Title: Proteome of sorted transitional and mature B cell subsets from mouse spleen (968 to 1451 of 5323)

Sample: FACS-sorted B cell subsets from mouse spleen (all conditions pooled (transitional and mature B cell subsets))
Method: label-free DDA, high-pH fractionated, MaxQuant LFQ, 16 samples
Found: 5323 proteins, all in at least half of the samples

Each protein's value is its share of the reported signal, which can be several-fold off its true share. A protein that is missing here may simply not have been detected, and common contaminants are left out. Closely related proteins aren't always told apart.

Chromatin target of PRMT1 protein (Chtop): 0.016%; 3-ketoacyl-CoA thiolase A, peroxisomal (Acaa1a/Acaa1b): 0.016%; CD2-associated protein (Cd2ap): 0.016%; Eukaryotic translation initiation factor 3 subunit H (Eif3h): 0.016%; Lactoylglutathione lyase (Glo1): 0.016%; WW domain-binding protein 11 (Wbp11): 0.016%; Dynamin-1-like protein (Dnm1l): 0.016%; Eukaryotic translation initiation factor 5B (Eif5b): 0.016%; COP9 signalosome complex subunit 4 (Cops4): 0.016%; Glutaredoxin-3 (Glrx3): 0.016%; N-alpha-acetyltransferase 15, NatA auxiliary subunit (Naa15): 0.016%; SWI/SNF-related matrix-associated actin-dependent regulator of chromatin subfamily E member 1 (Smarce1): 0.016%; MOB kinase activator 1A (Mob1a): 0.016%; CapZ-interacting protein (Rcsd1): 0.016%; Protein RRP5 homolog (Pdcd11): 0.016%; UMP-CMP kinase 2, mitochondrial (Cmpk2): 0.016%; 26S proteasome non-ATPase regulatory subunit 7 (Psmd7): 0.016%; UDP-N-acetylglucosamine--peptide N-acetylglucosaminyltransferase 110 kDa subunit (Ogt): 0.016%; Programmed cell death protein 10 (Pdcd10): 0.016%; Nicotinamide phosphoribosyltransferase (Nampt): 0.016%.
Protein phosphatase 1 regulatory subunit 12A (Ppp1r12a): 0.016%; Isocitrate dehydrogenase [NAD] subunit gamma 1, mitochondrial (Idh3g): 0.016%; Eukaryotic translation initiation factor 3 subunit I (Eif3i): 0.016%; Cytochrome b-c1 complex subunit 6, mitochondrial (Uqcrh): 0.016%; Presequence protease, mitochondrial (Pitrm1): 0.016%; ARF GTPase-activating protein GIT2 (Git2): 0.016%; Stromal membrane-associated protein 2 (Smap2): 0.016%; Neutrophil cytosol factor 2 (Ncf2): 0.016%; Leucine--tRNA ligase, cytoplasmic (Lars1): 0.016%; High mobility group protein B3 (Hmgb3): 0.016%; Nuclear pore complex protein Nup85 (Nup85): 0.016%; DnaJ homolog subfamily B member 11 (Dnajb11): 0.016%; Transcriptional repressor CTCF (Ctcf): 0.016%; Mannosyl-oligosaccharide glucosidase (Mogs): 0.016%; Myristoylated alanine-rich C-kinase substrate (Marcks): 0.016%; U4/U6 small nuclear ribonucleoprotein Prp4 (Prpf4): 0.016%; Peroxiredoxin-4 (Prdx4): 0.016%; SEC24 homolog C, COPII coat complex component (Sec24c): 0.016%; Serine/threonine-protein phosphatase 2A 55 kDa regulatory subunit B alpha isoform (Ppp2r2a): 0.016%; Malectin (Mlec): 0.016%.
mRNA cap guanine-N(7) methyltransferase (Rnmt): 0.016%; Bromodomain adjacent to zinc finger domain protein 2B (Baz2b): 0.016%; Sorting nexin-6 (Snx6): 0.016%; NmrA-like family domain-containing protein 1 (Nmral1): 0.016%; Caspase-1 (Casp1): 0.016%; Transmembrane emp24 domain-containing protein 9 (Tmed9): 0.015%; Nuclear migration protein nudC (Nudc): 0.015%; Tyrosine--tRNA ligase, cytoplasmic (Yars1): 0.015%; Inosine-5'-monophosphate dehydrogenase 2 (Impdh2): 0.015%; Carbonyl reductase [NADPH] 1 (Cbr1): 0.015%; ATP-dependent RNA helicase DDX19A (Ddx19a): 0.015%; Probable ATP-dependent RNA helicase DDX47 (Ddx47): 0.015%; ADP-ribosylation factor-binding protein GGA2 (Gga2): 0.015%; E3 ubiquitin-protein ligase UBR4 (Ubr4): 0.015%; Proliferation marker protein Ki-67 (Mki67): 0.015%, found in 14 of 16; Scaffold attachment factor B1 (Safb): 0.015%; Methylthioribose-1-phosphate isomerase (Mri1): 0.015%; Transmembrane protein 43 (Tmem43): 0.015%; Eukaryotic translation initiation factor 3 subunit D (Eif3d): 0.015%; AHNAK nucleoprotein (Ahnak): 0.015%.
Signal recognition particle subunit SRP68 (Srp68): 0.015%; Sorting nexin-12 (Snx12): 0.015%; Rab GTPase-binding effector protein 2 (Rabep2): 0.015%; Eukaryotic peptide chain release factor GTP-binding subunit ERF3A (Gspt1): 0.015%; Vesicle-trafficking protein SEC22b (Sec22b): 0.015%; Calpastatin (Cast): 0.015%; Sphingosine-1-phosphate lyase 1 (Sgpl1): 0.015%; 26S proteasome non-ATPase regulatory subunit 4 (Psmd4): 0.015%; Voltage-gated hydrogen channel 1 (Hvcn1): 0.015%; Ribosomal L1 domain-containing protein 1 (Rsl1d1): 0.015%; Oxysterol-binding protein-related protein 8 (Osbpl8): 0.015%; Nuclear pore complex protein Nup153 (Nup153): 0.015%; FK506-binding protein 15 (Fkbp15): 0.015%; Sec1 family domain-containing protein 1 (Scfd1): 0.015%; Selenocysteine-specific elongation factor (Eefsec): 0.015%; Acyl-coenzyme A thioesterase 9, mitochondrial (Acot9/Acot10): 0.015%; Beta-catenin-like protein 1 (Ctnnbl1): 0.015%; Casein kinase II subunit alpha (Csnk2a1): 0.015%; 5'(3')-deoxyribonucleotidase, cytosolic type (Nt5c): 0.015%; CTP synthase 2 (Ctps2): 0.015%.
Eukaryotic translation initiation factor 4H (Eif4h): 0.015%; Serine/threonine-protein phosphatase 6 regulatory subunit 1 (Ppp6r1): 0.015%; Signal recognition particle subunit SRP54 (Srp54): 0.015%; Bridging integrator 2 (Bin2): 0.015%; Dynamin-like GTPase OPA1, mitochondrial (Opa1): 0.015%; MYG1 exonuclease (Myg1): 0.015%; Protein CDV3 (Cdv3): 0.015%; Acyl-protein thioesterase 2 (Lypla2): 0.015%; Formin-binding protein 1 (Fnbp1): 0.014%; ADP-ribosyl cyclase/cyclic ADP-ribose hydrolase 1 (Cd38): 0.014%; Transformation/transcription domain-associated protein (Trrap): 0.014%; Galactokinase (Galk1): 0.014%; Small nuclear ribonucleoprotein G (Snrpg): 0.014%, found in 15 of 16; Rho GTPase-activating protein 1 (Arhgap1): 0.014%; Cleavage and polyadenylation specificity factor subunit 1 (Cpsf1): 0.014%; Nuclear pore complex protein Nup133 (Nup133): 0.014%; Integrin beta-2 (Itgb2): 0.014%; GEM-interacting protein (Gmip): 0.014%; Mitochondrial amidoxime reducing component 2 (Mtarc2): 0.014%; DNA mismatch repair protein Msh2 (Msh2): 0.014%.
Succinyl-CoA:3-ketoacid coenzyme A transferase 1, mitochondrial (Oxct1): 0.014%; Acylamino-acid-releasing enzyme (Apeh): 0.014%; U1 small nuclear ribonucleoprotein C (Snrpc): 0.014%; U4/U6 small nuclear ribonucleoprotein Prp3 (Prpf3): 0.014%; Estradiol 17-beta-dehydrogenase 11 (Hsd17b11): 0.014%; Glutaminase kidney isoform, mitochondrial (Gls): 0.014%; Caspase recruitment domain-containing protein 11 (Card11): 0.014%; Rho family-interacting cell polarization regulator 2 (Ripor2): 0.014%; Sterol carrier protein 2 (Scp2): 0.014%; DNA mismatch repair protein Msh6 (Msh6): 0.014%; ATPase family gene 2 protein homolog A (Afg2a): 0.014%; 26S proteasome non-ATPase regulatory subunit 14 (Psmd14): 0.014%; Importin-7 (Ipo7): 0.014%; A-kinase anchor protein 8 (Akap8): 0.014%; Succinate dehydrogenase [ubiquinone] iron-sulfur subunit, mitochondrial (Sdhb): 0.014%; Phosphatidylinositol-3-phosphatase SAC1 (Sacm1l): 0.014%; ATP-binding cassette sub-family F member 1 (Abcf1): 0.014%; DAZ-associated protein 1 (Dazap1): 0.014%; Adenosine kinase (Adk): 0.014%; DnaJ homolog subfamily A member 1 (Dnaja1): 0.014%.
MICOS complex subunit Mic19 (Chchd3): 0.014%; 3'-5' exoribonuclease HELZ2 (Helz2): 0.014%; Rho guanine nucleotide exchange factor 2 (Arhgef2): 0.014%; RNA helicase aquarius (Aqr): 0.014%; Eukaryotic translation initiation factor 1 (Eif1): 0.014%; Vigilin (Hdlbp): 0.014%; 5'-3' exonuclease PLD4 (Pld4): 0.014%; Tumor protein D52 (Tpd52): 0.014%; MORC family CW-type zinc finger protein 3 (Morc3): 0.014%; Crooked neck-like protein 1 (Crnkl1): 0.014%; AP-3 complex subunit delta-1 (Ap3d1): 0.014%; Uridine 5'-monophosphate synthase (Umps): 0.014%; Translin-associated protein X (Tsnax): 0.014%; Proteasome adapter and scaffold protein ECM29 (Ecpas): 0.014%; Protein unc-93 homolog B1 (Unc93b1): 0.014%; PEST proteolytic signal-containing nuclear protein (Pcnp): 0.014%; Ribosomal protein S6 kinase alpha-1 (Rps6ka1): 0.014%; Serine/arginine-rich splicing factor 10 (Srsf10): 0.014%; Peptidyl-prolyl cis-trans isomerase FKBP1A (Fkbp1a): 0.014%; Exportin-7 (Xpo7): 0.014%.
Synaptosomal-associated protein 29 (Snap29): 0.014%; Protein FAM98B (Fam98b): 0.014%; ADP-ribosylation factor-like protein 8A (Arl8a): 0.014%; Eukaryotic translation initiation factor 3 subunit F (Eif3f): 0.013%; Nardilysin (Nrdc): 0.013%; Sorting nexin-3 (Snx3): 0.013%; Docking protein 3 (Dok3): 0.013%; Zinc finger protein ubi-d4 (Dpf2): 0.013%; Leucine-rich repeat-containing protein 47 (Lrrc47): 0.013%; Serine beta-lactamase-like protein LACTB, mitochondrial (Lactb): 0.013%; Ataxin-2-like protein (Atxn2l): 0.013%; Phosphoinositide 3-kinase regulatory subunit 4 (Pik3r4): 0.013%; A-kinase anchor protein 13 (Akap13): 0.013%; Galectin-1 (Lgals1): 0.013%; Leucine-rich repeat flightless-interacting protein 1 (Lrrfip1): 0.013%; Integrin alpha-L (Itgal): 0.013%; Aflatoxin B1 aldehyde reductase member 2 (Akr7a2): 0.013%; Cytokine receptor-like factor 3 (Crlf3): 0.013%; Probable E3 ubiquitin-protein ligase HERC4 (Herc4): 0.013%; Eukaryotic translation initiation factor 1A, X-chromosomal (Eif1ax): 0.013%.
Medium-chain specific acyl-CoA dehydrogenase, mitochondrial (Acadm): 0.013%; RNA cytidine acetyltransferase (Nat10): 0.013%; Nipped-B-like protein (Nipbl): 0.013%; Proteasome subunit beta type-9 (Psmb9): 0.013%; NADPH oxidase 2 (Cybb): 0.013%; DENN domain-containing protein 4B (Dennd4b): 0.013%; Protein PRRC2C (Prrc2c): 0.013%; Protein ELYS (Ahctf1): 0.013%; Ribose-5-phosphate isomerase (Rpia): 0.013%; COP9 signalosome complex subunit 2 (Cops2): 0.013%; AP-3 complex subunit beta-1 (Ap3b1): 0.013%; Cytoplasmic dynein 1 light intermediate chain 1 (Dync1li1): 0.013%; Signal peptidase complex catalytic subunit SEC11A (Sec11a): 0.013%; Thioredoxin-dependent peroxide reductase, mitochondrial (Prdx3): 0.013%; Stathmin (Stmn1): 0.013%; Eukaryotic translation initiation factor 4E (Eif4e): 0.013%; Ras-related protein Rab-4B (Rab4b): 0.013%; Pre-mRNA-processing factor 17 (Cdc40): 0.013%; Eukaryotic translation initiation factor 4 gamma 2 (Eif4g2): 0.013%; GTPase IMAP family member 1 (Gimap1): 0.013%.
CDGSH iron-sulfur domain-containing protein 2 (Cisd2): 0.013%; Tyrosine-protein kinase HCK (Hck): 0.013%; Tumor protein p53-inducible protein 11 (Trp53i11): 0.013%; Aminopeptidase B (Rnpep): 0.013%; DNA dC->dU-editing enzyme APOBEC-3 (Apobec3): 0.013%; Glycylpeptide N-tetradecanoyltransferase 1 (Nmt1): 0.013%; Enoyl-CoA hydratase, mitochondrial (Echs1): 0.013%; RNA transcription, translation and transport factor protein (RTRAF): 0.013%; GTPase IMAP family member 9 (Gimap9): 0.013%; NADH dehydrogenase [ubiquinone] flavoprotein 2, mitochondrial (Ndufv2): 0.013%; ATP-dependent RNA helicase DDX18 (Ddx18): 0.013%; ATP-dependent 6-phosphofructokinase, platelet type (Pfkp): 0.013%; Crk-like protein (Crkl): 0.013%; Thymosin beta-10 (Tmsb10): 0.013%, found in 12 of 16; Dolichyl-diphosphooligosaccharide--protein glycosyltransferase subunit STT3A (Stt3a): 0.013%; Protein SGT1 homolog (Sugt1): 0.013%; H/ACA ribonucleoprotein complex subunit 2 (Nhp2): 0.013%; Cyclin-dependent kinase 11B (Cdk11b): 0.013%; Nuclear pore complex protein Nup214 (Nup214): 0.013%; Beta-2-microglobulin (B2m): 0.013%.
CAAX prenyl protease 1 homolog (Zmpste24): 0.013%; Vacuolar protein sorting-associated protein 4B (Vps4b): 0.013%; RUN and FYVE domain-containing protein 1 (Rufy1): 0.013%; Pre-mRNA-splicing factor SYF1 (Xab2): 0.013%; Prostaglandin reductase 1 (Ptgr1): 0.013%, found in 10 of 16; Zinc finger CCCH-type antiviral protein 1 (Zc3hav1): 0.013%; Protein flightless-1 homolog (Flii): 0.013%; GTP:AMP phosphotransferase AK3, mitochondrial (Ak3): 0.013%; Acylglycerol kinase, mitochondrial (Agk): 0.013%; Transcription factor p65 (Rela): 0.013%; Glycerol-3-phosphate phosphatase (Pgp): 0.013%; Luc7-like protein 3 (Luc7l3): 0.013%; U6 snRNA-associated Sm-like protein LSm4 (Lsm4): 0.012%; DNA-directed RNA polymerases I, II, and III subunit RPABC1 (Polr2e): 0.012%; Vacuolar protein sorting-associated protein 29 (Vps29): 0.012%; Aldehyde dehydrogenase family 3 member A2 (Aldh3a2): 0.012%; Insulin-degrading enzyme (Ide): 0.012%; CDKN2A-interacting protein (Cdkn2aip): 0.012%; Polyglutamine-binding protein 1 (Pqbp1): 0.012%; X-ray repair cross-complementing protein 6 (Xrcc6): 0.012%.
Splicing factor 45 (Rbm17): 0.012%; Serine and arginine-rich splicing factor 11 (Srsf11): 0.012%; Small ubiquitin-related modifier 1 (Sumo1): 0.012%; Ubiquitin carboxyl-terminal hydrolase 24 (Usp24): 0.012%; Selenide, water dikinase 1 (Sephs1): 0.012%; Poly(A) polymerase alpha (Papola): 0.012%; WD repeat-containing protein 82 (Wdr82): 0.012%; Phosphoglucomutase-1 (Pgm1): 0.012%; Large ribosomal subunit protein eL36 (Rpl36): 0.012%; Ubiquitin carboxyl-terminal hydrolase isozyme L3 (Uchl3/Uchl4): 0.012%; Mesencephalic astrocyte-derived neurotrophic factor (Manf): 0.012%; Class II histocompatibility antigen, M beta 1 chain (H2-DMb1): 0.012%; Cytochrome b-c1 complex subunit 8 (Uqcrq): 0.012%; Friend leukemia integration 1 transcription factor (Fli1): 0.012%; Developmentally-regulated GTP-binding protein 1 (Drg1): 0.012%; Polycomb protein EED (Eed): 0.012%; Gamma-interferon-inducible lysosomal thiol reductase (Ifi30): 0.012%; Cleavage stimulation factor subunit 3 (Cstf3): 0.012%; Cathepsin Z (Ctsz): 0.012%; Protein-L-isoaspartate(D-aspartate) O-methyltransferase (Pcmt1): 0.012%.
Cleavage stimulation factor subunit 2 (Cstf2): 0.012%; WD repeat-containing protein 5 (Wdr5): 0.012%; Ras-related protein Rab-18 (Rab18): 0.012%; Bromodomain adjacent to zinc finger domain protein 1A (Baz1a): 0.012%; NEDD8-conjugating enzyme Ubc12 (Ube2m): 0.012%; Tubulin-specific chaperone A (Tbca): 0.012%; RNA-binding protein 12 (Rbm12): 0.012%; Myosin light polypeptide 6 (Myl6): 0.012%; Protein unc-13 homolog D (Unc13d): 0.012%; Serine/threonine-protein kinase N1 (Pkn1): 0.012%; Small ribosomal subunit protein eS24 (Rps24): 0.012%; Peptidylprolyl isomerase domain and WD repeat-containing protein 1 (Ppwd1): 0.012%; Actin-binding LIM protein 1 (Ablim1): 0.012%; RNA-binding protein with serine-rich domain 1 (Rnps1): 0.012%; Galectin-9 (Lgals9): 0.012%; FYVE, RhoGEF and PH domain-containing protein 2 (Fgd2): 0.012%; Coatomer subunit epsilon (Cope): 0.012%; UTP--glucose-1-phosphate uridylyltransferase (Ugp2): 0.012%; PH-interacting protein (Phip): 0.012%; 3'(2'),5'-bisphosphate nucleotidase 1 (Bpnt1): 0.012%.
Epidermal growth factor receptor substrate 15 (Eps15): 0.012%; Mitochondrial fission 1 protein (Fis1): 0.012%; Constitutive coactivator of PPAR-gamma-like protein 1 (FAM120A): 0.012%; Cullin-4B (Cul4b): 0.012%; RNA 3'-terminal phosphate cyclase (RtcA): 0.012%; Syntaxin-7 (Stx7): 0.012%; ATPase family AAA domain-containing protein 3A (Atad3a): 0.012%; Deoxynucleotidyltransferase terminal-interacting protein 2 (Dnttip2): 0.012%; Electron transfer flavoprotein-ubiquinone oxidoreductase, mitochondrial (Etfdh): 0.012%; AP-2 complex subunit mu (Ap2m1): 0.012%; AH receptor-interacting protein (Aip): 0.012%; Protein polybromo-1 (Pbrm1): 0.012%; Sorting nexin-9 (Snx9): 0.012%; NADH dehydrogenase [ubiquinone] 1 beta subcomplex subunit 10 (Ndufb10): 0.012%; Death-inducer obliterator 1 (Dido1): 0.012%; Nuclear pore complex protein Nup160 (Nup160): 0.012%; Hemoglobin subunit alpha (Hba): 0.012%; Serine/threonine-protein kinase OSR1 (Oxsr1): 0.012%; Parafibromin (Cdc73): 0.012%; Zinc finger protein 706 (Znf706): 0.012%.
Nucleoplasmin-3 (Npm3): 0.012%; Ig heavy chain V region AC38 205.12 (P06330): 0.012%; Probable rRNA-processing protein EBP2 (Ebna1bp2): 0.012%; F-box-like/WD repeat-containing protein TBL1XR1 (Tbl1xr1): 0.012%; E3 ubiquitin/ISG15 ligase TRIM25 (Trim25): 0.012%; Inhibitor of nuclear factor kappa-B kinase subunit beta (Ikbkb): 0.012%; Very-long-chain 3-oxoacyl-CoA reductase (Hsd17b12): 0.012%; Copine-3 (Cpne3): 0.012%; Nucleolar and coiled-body phosphoprotein 1 (Nolc1): 0.011%; Pyrroline-5-carboxylate reductase 2 (Pycr2): 0.011%; Cytoskeleton-associated protein 4 (Ckap4): 0.011%; Guanylate-binding protein 3 (Gbp3): 0.011%; Zinc finger protein 22 (Znf22): 0.011%; RNA-binding protein 15 (Rbm15): 0.011%; Ras GTPase-activating protein-binding protein 1 (G3bp1): 0.011%; Mitochondrial-processing peptidase subunit beta (Pmpcb): 0.011%; Transmembrane 9 superfamily member 2 (Tm9sf2): 0.011%; Immunity-related GTPase family M protein 1 (Irgm1): 0.011%; Protein transport protein Sec23B (Sec23b): 0.011%; 14-3-3 protein beta/alpha (Ywhab): 0.011%.
Proteasome subunit beta type-7 (Psmb7): 0.011%; Complement receptor type 2 (Cr2): 0.011%; Amyloid beta A4 precursor protein-binding family B member 1-interacting protein (Apbb1ip): 0.011%; Serine/threonine-protein kinase VRK3 (Vrk3): 0.011%; Pumilio homolog 3 (Pum3): 0.011%; eIF5-mimic protein 1 (Bzw2): 0.011%; Deubiquitinating protein VCPIP1 (Vcpip1): 0.011%; Mitochondrial import inner membrane translocase subunit TIM44 (Timm44): 0.011%; Signal recognition particle subunit SRP72 (Srp72): 0.011%; RAS guanyl-releasing protein 2 (Rasgrp2): 0.011%; Zinc finger protein 512 (Znf512): 0.011%; Isocitrate dehydrogenase [NADP] cytoplasmic (Idh1): 0.011%; Zinc finger protein 638 (Znf638): 0.011%; Stimulator of interferon genes protein (Sting1): 0.011%; Protein DDI1 homolog 2 (Ddi2): 0.011%; Endoplasmic reticulum transmembrane helix translocase (Atp13a1): 0.011%; Rho-associated protein kinase 1 (Rock1): 0.011%; Vesicle-associated membrane protein-associated protein B (Vapb): 0.011%; Adenylosuccinate synthetase isozyme 2 (Adss2): 0.011%; Platelet-activating factor acetylhydrolase IB subunit alpha2 (Pafah1b2): 0.011%.
Signal transducer and transcription activator 6 (Stat6): 0.011%; 26S proteasome non-ATPase regulatory subunit 8 (Psmd8): 0.011%; Serine/arginine repetitive matrix protein 1 (Srrm1): 0.011%; Signal transducer and activator of transcription 5A (Stat5a): 0.011%; Mitochondrial peptide methionine sulfoxide reductase (Msra): 0.011%; Rab GDP dissociation inhibitor alpha (Gdi1): 0.011%; Inosine triphosphate pyrophosphatase (Itpa): 0.011%; Adenine phosphoribosyltransferase (Aprt): 0.011%; Casein kinase II subunit beta (Csnk2b): 0.011%; Ubiquitin-like modifier-activating enzyme 7 (Uba7): 0.011%; Translocon-associated protein subunit delta (Ssr4): 0.011%; ADP-ribosylation factor 6 (Arf6): 0.011%; Junction plakoglobin (Jup): 0.011%; Cytoskeleton-associated protein 5 (Ckap5): 0.011%; NADH dehydrogenase [ubiquinone] 1 alpha subcomplex subunit 13 (Ndufa13): 0.011%; Sortilin-related receptor (Sorl1): 0.011%; ATPase GET3 (Get3): 0.011%; Aminoacyl tRNA synthase complex-interacting multifunctional protein 1 (Aimp1): 0.011%; Ubiquitin-associated protein 2-like (Ubap2l): 0.011%; RNA polymerase-associated protein RTF1 homolog (Rtf1): 0.011%.
Proteasome activator complex subunit 3 (Psme3): 0.011%; Hydroxyacyl-coenzyme A dehydrogenase, mitochondrial (Hadh): 0.011%; Serine/threonine-protein phosphatase 6 regulatory subunit 3 (Ppp6r3): 0.011%; Septin-2 (Septin2): 0.011%; X-ray repair cross-complementing protein 5 (Xrcc5): 0.011%; Ribosomal protein S6 kinase alpha-5 (Rps6ka5): 0.011%; COP9 signalosome complex subunit 1 (Gps1): 0.011%; PDZ and LIM domain protein 1 (Pdlim1): 0.011%; RNA polymerase II subunit A C-terminal domain phosphatase (Ctdp1): 0.011%; DNA-directed RNA polymerase II subunit RPB3 (Polr2c): 0.011%; Transcriptional repressor p66 alpha (Gatad2a): 0.011%; Mitochondrial inner membrane m-AAA protease component AFG3L2 (Afg3l2): 0.011%; Tumor protein D54 (Tpd52l2): 0.011%; Zinc finger CCCH domain-containing protein 18 (Zc3h18): 0.011%; Persulfide dioxygenase ETHE1, mitochondrial (Ethe1): 0.011%; Interferon regulatory factor 8 (Irf8): 0.011%; CDGSH iron-sulfur domain-containing protein 1 (Cisd1): 0.011%; Brefeldin A-inhibited guanine nucleotide-exchange protein 2 (Arfgef2): 0.011%; Protein arginine N-methyltransferase 5 (Prmt5): 0.011%; CGG triplet repeat-binding protein 1 (Cggbp1): 0.011%.
Cullin-5 (Cul5): 0.011%; WAS/WASL-interacting protein family member 1 (Wipf1): 0.011%; Sideroflexin-3 (Sfxn3): 0.011%; Nuclear pore complex protein Nup107 (Nup107): 0.011%; Peroxisomal multifunctional enzyme type 2 (Hsd17b4): 0.011%; Small ribosomal subunit protein uS19 (Rps15): 0.011%; Cullin-3 (Cul3): 0.011%; S-phase kinase-associated protein 1 (Skp1): 0.011%; Peptidyl-prolyl cis-trans isomerase H (Ppih): 0.011%; 6-phosphogluconolactonase (Pgls): 0.011%; Atlastin-3 (Atl3): 0.01%; Eukaryotic translation initiation factor 3 subunit J-A (Eif3j1/Eif3j2): 0.01%; Beta-hexosaminidase subunit beta (Hexb): 0.01%; Transcriptional activator protein Pur-alpha (Pura): 0.01%; Mannose-1-phosphate guanylyltransferase catalytic subunit beta (Gmppb): 0.01%; Ribosomal protein S6 kinase alpha-3 (Rps6ka3): 0.01%; Protein NipSnap homolog 3B (Nipsnap3b): 0.01%; Importin subunit alpha-4 (Kpna3): 0.01%; Sorting nexin-1 (Snx1): 0.01%; Rootletin (Crocc): 0.01%.
Serine/threonine-protein kinase PRP4 homolog (Prp4k): 0.01%; Protein THEMIS2 (Themis2): 0.01%; Serine/threonine-protein kinase Nek7 (Nek7): 0.01%; Zinc finger CCCH domain-containing protein 11A (Zc3h11a): 0.01%; LIM domain-containing protein 2 (Limd2): 0.01%; Integrator complex subunit 3 (Ints3): 0.01%; Ribosome biogenesis protein BRX1 homolog (Brix1): 0.01%; Structural maintenance of chromosomes protein 2 (Smc2): 0.01%; Transcription factor EB (Tfeb): 0.01%; Large ribosomal subunit protein bL12m (Mrpl12): 0.01%; Biliverdin reductase A (Blvra): 0.01%; Nucleobindin-1 (Nucb1): 0.01%; Heat shock 70 kDa protein 14 (Hspa14): 0.01%; Dolichyl-diphosphooligosaccharide--protein glycosyltransferase subunit STT3B (Stt3b): 0.01%; Cyclin-dependent kinase 13 (Cdk13): 0.01%; General transcription factor IIF subunit 2 (Gtf2f2): 0.01%; Spermidine synthase (Srm): 0.01%; Dihydropteridine reductase (Qdpr): 0.01%; Very-long-chain enoyl-CoA reductase (Tecr): 0.01%; Protein BUD31 homolog (Bud31): 0.01%.
Acylphosphatase-1 (Acyp1): 0.01%; Toll-like receptor 9 (Tlr9): 0.01%; NADPH:adrenodoxin oxidoreductase, mitochondrial (Fdxr): 0.01%; Protein transport protein Sec61 subunit beta (Sec61b): 0.01%; COP9 signalosome complex subunit 6 (Cops6): 0.01%; Pescadillo homolog (Pes1): 0.01%; RNA-binding protein 10 (Rbm10): 0.01%; Cytosol aminopeptidase (Lap3): 0.01%; Caprin-1 (Caprin1): 0.01%; ATP-dependent RNA helicase DHX8 (Dhx8): 0.01%; ATP synthase F(0) complex subunit k, mitochondrial (Atp5mk): 0.01%; Adenylosuccinate synthetase isozyme 1 (Adss1): 0.01%; Tuftelin-interacting protein 11 (Tfip11): 0.0099%; Transcriptional repressor p66-beta (Gatad2b): 0.0099%; NEDD8 ultimate buster 1 (Nub1): 0.0099%; ATPase family, AAA domain containing 2B (Atad2b): 0.0099%; Proteasome subunit beta type-6 (Psmb6): 0.0099%; CWF19-like protein 1 (Cwf19l1): 0.0099%; Large ribosomal subunit protein uL29 (Rpl35): 0.0099%, found in 15 of 16; Core-binding factor subunit beta (Cbfb): 0.0099%.
Ribose-phosphate pyrophosphokinase 1 (Prps1): 0.0098%; Protein SEC13 homolog (Sec13): 0.0098%; Pre-mRNA-splicing factor SPF27 (Bcas2): 0.0098%; Membrane-associated progesterone receptor component 2 (Pgrmc2): 0.0098%; Vacuolar protein sorting-associated protein 26A (Vps26a): 0.0098%; Transcriptional repressor protein YY1 (Yy1): 0.0098%; Protein argonaute-1 (Ago1): 0.0098%; Ubiquitin-conjugating enzyme E2 K (Ube2k): 0.0098%; Intersectin-2 (Itsn2): 0.0098%; Bromodomain-containing protein 2 (Brd2): 0.0098%; PHD finger-like domain-containing protein 5A (Phf5a): 0.0098%; Pre-mRNA-splicing factor RBM22 (Rbm22): 0.0098%; Scaffold protein ILK (Ilk): 0.0097%; Charged multivesicular body protein 1B1 (Chmp1b1): 0.0097%; HECT domain E3 ubiquitin protein ligase 4 (Hectd4): 0.0097%, found in 12 of 16; Coiled-coil and C2 domain-containing protein 1B (Cc2d1b): 0.0097%; Mitochondrial import inner membrane translocase subunit TIM50 (Timm50): 0.0097%; Surfeit locus protein 6 (Surf6): 0.0097%; Probable aminopeptidase NPEPL1 (Npepl1): 0.0097%; Serine/arginine-rich splicing factor 6 (Srsf6): 0.0097%.
Arsenite methyltransferase (As3mt): 0.0096%; Survival of motor neuron-related-splicing factor 30 (Smndc1): 0.0096%; Tyrosine-protein phosphatase non-receptor type 11 (Ptpn11): 0.0096%; Dual specificity mitogen-activated protein kinase kinase 2 (Map2k2): 0.0096%; Zinc finger CCCH domain-containing protein 4 (Zc3h4): 0.0096%; Cytosolic 5'-nucleotidase 3A (Nt5c3a): 0.0096%; Nucleoporin SEH1 (Seh1l): 0.0096%; Branched-chain-amino-acid aminotransferase, mitochondrial (Bcat2): 0.0096%; AT-rich interactive domain-containing protein 1B (Arid1b): 0.0096%; Synaptobrevin homolog YKT6 (Ykt6): 0.0096%; GPI inositol-deacylase (Pgap1): 0.0096%; Syntaxin-binding protein 2 (Stxbp2): 0.0095%; General transcription factor II-I (Gtf2i): 0.0095%; NADPH--cytochrome P450 reductase (Por): 0.0095%; Dehydrogenase/reductase SDR family member 4 (Dhrs4): 0.0095%; Dipeptidyl peptidase 1 (Ctsc): 0.0095%; Caspase-8 (Casp8): 0.0095%; Sentrin-specific protease 7 (Senp7): 0.0095%; Xaa-Pro aminopeptidase 1 (Xpnpep1): 0.0095%; Propionyl-CoA carboxylase alpha chain, mitochondrial (Pcca): 0.0095%.
Radixin (Rdx): 0.0095%; Tetratricopeptide repeat protein 38 (Ttc38): 0.0094%; GrpE protein homolog 1, mitochondrial (Grpel1): 0.0094%; Calpain small subunit 1 (Capns1): 0.0094%; Ribosomal RNA small subunit methyltransferase NEP1 (Emg1): 0.0094%; EF-hand domain-containing protein D2 (Efhd2): 0.0094%; Cytochrome b-245 light chain (Cyba): 0.0094%; GRIP1-associated protein 1 (Gripap1): 0.0094%; Stomatin-like protein 2, mitochondrial (Stoml2): 0.0094%; NADH dehydrogenase [ubiquinone] iron-sulfur protein 4, mitochondrial (Ndufs4): 0.0093%; Translocon-associated protein subunit alpha (Ssr1): 0.0093%; TRAF3-interacting JNK-activating modulator (Traf3ip3): 0.0093%; Zinc finger CCCH domain-containing protein 15 (Zc3h15): 0.0093%; Annexin A1 (Anxa1): 0.0093%; Inactive hydroxysteroid dehydrogenase-like protein 1 (Hsdl1): 0.0093%; Integrin-linked kinase-associated serine/threonine phosphatase 2C (Ilkap): 0.0093%; MICOS complex subunit Mic27 (Apool): 0.0093%; Actin-related protein 2/3 complex subunit 1A (Arpc1a): 0.0093%; Major vault protein (Mvp): 0.0093%; Endothelial differentiation-related factor 1 (Edf1): 0.0092%.
17S U2 SnRNP complex component HTATSF1 (Htatsf1): 0.0092%; Midasin (Mdn1): 0.0092%; ER membrane protein complex subunit 1 (Emc1): 0.0092%; Inositol-3-phosphate synthase 1 (Isyna1): 0.0092%.